Zymomonas mobilis Magnesium transporter MgtE (ZMO0770)

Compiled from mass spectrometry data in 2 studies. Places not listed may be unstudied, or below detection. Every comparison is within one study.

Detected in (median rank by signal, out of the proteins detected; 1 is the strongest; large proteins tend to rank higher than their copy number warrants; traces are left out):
- cultured cells | #940 of 1400 (1 study)

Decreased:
- Zymomonas mobilis ZM4 cultures grown anaerobically; 50% hydrolysate vs minimal medium: 1.5× (n=3)
- Zymomonas mobilis ZM4 cultures grown anaerobically; 0.15 M isobutanol vs untreated minimal medium: 3.7× (n=4)